IGHV3-74 – Immunoglobulin heavy variable 3-74 in Homo sapiens

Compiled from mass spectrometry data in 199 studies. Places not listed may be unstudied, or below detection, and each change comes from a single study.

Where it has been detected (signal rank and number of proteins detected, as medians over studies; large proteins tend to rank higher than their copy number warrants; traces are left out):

skull | #58 of 3300 (1 study)
drain fluid | #46 of 1500 (1 study)
follicular fluid | #40 of 980 (1 study)
meninges | #83 of 3100 (1 study)
amniotic fluid | #93 of 1700 (2 studies, 56 to 130)
tear fluid | #110 of 2400 (7 studies, 35 to 970)
olfactory mucosa | #160 of 3300 (1 study)
ovary | #130 of 2300 (1 study)
femoral artery | #190 of 3600 (1 study)
surgical drain fluid | #150 of 1700 (1 study)
blood plasma (Homo sapiens with Severe acute respiratory syndrome coronavirus 2) | #64 of 290 (1 study)
urine | #170 of 2100 (4 studies, 120 to 220)
gastric tumor stroma | #150 of 1500 (1 study)
blood serum | #84 of 360 (20 studies, middle half 62 to 100)
blood plasma | #90 of 350 (50 studies, middle half 63 to 120)
dermal interstitial fluid | #110 of 480 (1 study)
cerebrospinal fluid | #160 of 960 (12 studies, middle half 120 to 470)
seroma fluid | #78 of 210 (1 study)
synovial fluid | #120 of 490 (1 study)
wound fluid | #160 of 750 (1 study)
head and neck squamous cell carcinoma tumor | #580 of 9200 (1 study)
ocular surface | #250 of 1600 (1 study)
trigeminal ganglion | #300 of 2300 (1 study)
bronchoalveolar lavage fluid (Homo sapiens with Severe acute respiratory syndrome coronavirus 2) | #180 of 720 (1 study)
feces | #160 of 610 (1 study)
tear fluid and conjunctival cells | #220 of 1100 (1 study)
uterine fluid | #380 of 2400 (1 study)
aqueous humor | #260 of 940 (4 studies, 120 to 490)
adrenal gland | #710 of 6300 (3 studies, 640 to 1900)
gastric tumor tissue immune cells | #370 of 1600 (1 study)
seminal vesicle | #440 of 1800 (1 study)
lung | #720 of 4200 (4 studies, 500 to 4400)
appendix | #510 of 2000 (1 study)
gastric tumor tissue | #460 of 1500 (1 study)
sputum | #290 of 530 (1 study)
breast | #970 of 5900 (1 study)
tonsil | #600 of 2200 (1 study)
colorectal tumor | #1100 of 7000 (2 studies, 870 to 1300)
blood | #610 of 2100 (2 studies, 88 to 1100)
thyroid | #620 of 2100 (2 studies, 430 to 800)
anterior lens capsule | #1000 of 5500 (1 study)
mitral valve | #800 of 3000 (1 study)
gingival crevicular fluid | #450 of 880 (1 study)
oral squamous cell carcinoma | #1100 of 4600 (1 study)
anus | #800 of 2600 (1 study)
melanoma | #1300 of 6100 (2 studies, 190 to 2400)
lymph node | #750 of 2000 (1 study)
jejunal mucosa | #1400 of 6400 (1 study)
sural nerve | #530 of 920 (1 study)
pancreatic tumor stroma | #770 of 1900 (1 study)
heart | #1100 of 3200 (2 studies)
placenta | #860 of 2000 (2 studies, 700 to 1000)
colon goblet cells | #1600 of 6800 (1 study)
bronchoalveolar lavage fluid | #1000 of 2800 (2 studies, 240 to 1900)
rectal cancer | #1300 of 4000 (1 study)
ovarian tumor | #1900 of 8100 (2 studies, 900 to 2800)
skeletal muscle | #1100 of 2400 (3 studies, 1100 to 1700)
sonicate fluid | #990 of 1900 (2 studies, 320 to 1700)
skin | #1400 of 3700 (7 studies, 560 to 2100)
medulloblastoma | #2000 of 7200 (1 study)
ovarian carcinoma | #1600 of 4400 (1 study)
carotid atherosclerotic plaque | #1700 of 4400 (1 study)
pancreas | #2100 of 6400 (3 studies, 980 to 3100)
blood platelets | #1200 of 1900 (1 study)
myocardium | #1500 of 2800 (1 study)
left atrial appendage | #1400 of 2200 (1 study)
heart left ventricle | #2600 of 5600 (2 studies, 1200 to 3900)
olfactory bulb | #2000 of 3300 (1 study)
right atrium | #3500 of 5200 (1 study)
CA1 region of hippocampus | #3600 of 5300 (1 study)
hippocampus | #3700 of 5300 (1 study)
metastatic pancreatic ductal adenocarcinoma tumor | #4700 of 7000 (1 study)

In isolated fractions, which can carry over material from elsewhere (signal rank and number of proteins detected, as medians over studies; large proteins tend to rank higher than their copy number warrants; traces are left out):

urine, extracellular vesicles | #160 of 2700 (3 studies, 120 to 180)
blood plasma, depleted of abundant proteins | #160 of 2200 (7 studies, 56 to 530)
blood plasma, extracellular vesicles | #110 of 930 (9 studies, middle half 72 to 190)
blood serum, pH 7 detergent phase fraction | #48 of 170 (1 study)
blood plasma, perchloric acid-soluble fraction | #100 of 660 (1 study)
cerebrospinal fluid, bead-enriched fraction | #160 of 1500 (1 study)
blood serum, depleted of abundant proteins | #120 of 580 (3 studies, 50 to 220)
blood serum, extracellular vesicles (Homo sapiens with Mycobacterium tuberculosis) | #100 of 390 (1 study)
aorta, anion exchange late peak | #220 of 1200 (1 study)
blood serum, extracellular vesicles | #160 of 580 (2 studies, 110 to 210)
saliva, extracellular vesicles | #200 of 900 (2 studies, 89 to 310)
aorta, whole extract | #260 of 1200 (1 study)
bone marrow, extracellular vesicles | #240 of 950 (1 study)
aorta, anion exchange early peak | #320 of 1200 (1 study)
breast adipose tissue, extracellular vesicles | #490 of 2300 (1 study)

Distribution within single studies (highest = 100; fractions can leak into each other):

fractions of blood plasma: extracellular vesicles 100, whole 67
gastric tumor stroma 100, gastric tumor tissue immune cells 37, gastric tumor tissue 24

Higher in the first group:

blood plasma of infants; biliary atresia vs healthy controls: 1.9× (n=9)
colon mucosa from surgical resections of humans; inflamed Crohn's disease vs non-IBD control: 2.6× (n=8)
intestinal biopsies (ileum or colon) from newly diagnosed, treatment-naive patients and healthy controls; Crohn's disease vs healthy control: 3.3× (n=67)
postoperative abdominal drain fluid from patients after pancreatic surgery; postoperative leakage vs no leakage, day 3 after surgery: 6.1× (n=14)
tissue-engineered human veins; reconditioning with whole blood vs decellularized: 5.4× (n=15)

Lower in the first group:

large extracellular vesicles isolated from blood plasma of healthy adults; 7 days storage vs immediate processing, citrate tube: 60× (n=3)
human blood serum; multiple myeloma vs healthy control: 3× (n=5)

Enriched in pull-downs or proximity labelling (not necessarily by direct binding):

Strep-Tactin pull-downs from pooled human blood plasma; streptolysin O pull-down vs GFP alone, undiluted plasma: 4.5× (n=3, technical repeats)
Strep-Tactin pull-downs from pooled human blood plasma; C5a peptidase pull-down vs GFP alone, undiluted plasma: 6.8× (n=3, technical repeats)
Strep-Tactin pull-downs from pooled human blood plasma; streptolysin O pull-down vs GFP alone, plasma diluted to 50%: 5.3× (n=3, technical repeats)
Strep-Tactin pull-downs from pooled human blood plasma; C5a peptidase pull-down vs GFP alone, plasma diluted to 50%: 6.8× (n=3, technical repeats)

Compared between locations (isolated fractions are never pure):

guanidine-HCl extracts of thoracic aortic aneurysm tissue from patients; anion exchange late peak vs early peak: 1.5× higher (n=3)
Homo sapiens ascites; EV-rich SEC fraction vs bulk protein SEC fraction: 3.9× lower (n=12)
Homo sapiens; tumor cell regions vs cancer-associated fibroblast regions: 4.1× lower (n=3)
Homo sapiens; stroma vs tumor epithelium: 4.5× higher (n=15)
Homo sapiens; red blood cells vs dermal interstitial fluid: 12× lower (n=5)